== Aggregatibacter aphrophilus 50S ribosomal protein L1 (rplA) ==

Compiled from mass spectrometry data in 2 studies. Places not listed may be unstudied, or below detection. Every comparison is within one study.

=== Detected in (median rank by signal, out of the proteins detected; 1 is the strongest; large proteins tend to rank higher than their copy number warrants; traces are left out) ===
cultured cells; rank 71 of 1600 (1 study)
HGEK-16 gingival keratinocytes (Homo sapiens with Aggregatibacter aphrophilus with Aggregatibacter actinomycetemcomitans); rank 1500 of 3300 (1 study)
HGEK-16 gingival keratinocytes (Homo sapiens with Aggregatibacter aphrophilus); rank 1500 of 3300 (1 study)

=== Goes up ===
immortalized human gingival keratinocyte HGEK-16 cells | HK83 Δhcp vs wild-type HK83, both with A. actinomycetemcomitans JP2 | 2.7× (n=6)
immortalized human gingival keratinocyte HGEK-16 cells | HK83 Δtle5 Δglh vs wild-type HK83, both with A. actinomycetemcomitans JP2 | 3× (n=6)